== Rmet_2016 Uncharacterized protein in Cupriavidus metallidurans [Q1LLT1] ==

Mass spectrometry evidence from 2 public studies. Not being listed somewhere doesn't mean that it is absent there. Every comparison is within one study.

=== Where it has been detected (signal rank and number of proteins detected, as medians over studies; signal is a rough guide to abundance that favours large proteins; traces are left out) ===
cultured cells — no. 800 of 1900 (2 studies, 640 to 960)

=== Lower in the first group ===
copper (5 h) vs untreated, in Cupriavidus metallidurans CH34 cells in mineral water: 8.7-fold (n=3)
copper (24 h) vs untreated, in Cupriavidus metallidurans CH34 cells in mineral water: quantified only in control 24 h (n=3)
copper (5 days) vs untreated, in Cupriavidus metallidurans CH34 cells in mineral water: 6.9-fold (n=3)
copper ions (2 days) vs untreated, in Cupriavidus metallidurans CH34 cells in mineral water: 12-fold (n=3)
copper ions (3 days) vs untreated, in Cupriavidus metallidurans CH34 cells in mineral water: quantified only in control 3 d (n=3)
copper ions (4 days) vs untreated, in Cupriavidus metallidurans CH34 cells in mineral water: quantified only in control 4 d (n=3)